## Trypanosoma cruzi TCDM_02323 – NTF2 domain-containing protein

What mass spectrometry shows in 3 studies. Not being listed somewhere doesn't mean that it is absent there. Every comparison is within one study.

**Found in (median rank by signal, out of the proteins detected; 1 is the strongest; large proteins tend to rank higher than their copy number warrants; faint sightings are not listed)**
cultured cells  no. 740 of 3200 (3 studies, 200 to 1200)
cultured cells  no. 970 of 1900 (1 study)

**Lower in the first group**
Trypanosoma cruzi Sylvio X10 metacyclic trypomastigotes purified from culture vs Trypanosoma cruzi Sylvio X10 epimastigotes from axenic culture | metacyclic trypomastigotes vs epimastigotes | 3.9x (n=4)
Trypanosoma cruzi Sylvio X10 amastigotes purified from infected H9-C2 cardiomyocyte cultures vs Trypanosoma cruzi Sylvio X10 epimastigotes from axenic culture | amastigotes vs epimastigotes | 9x (n=4)
Trypanosoma cruzi Sylvio X10 cell culture-derived trypomastigotes from infected H9-C2 cardiomyocyte cultures vs Trypanosoma cruzi Sylvio X10 epimastigotes from axenic culture | cell-derived trypomastigotes vs epimastigotes | 2.8x (n=4)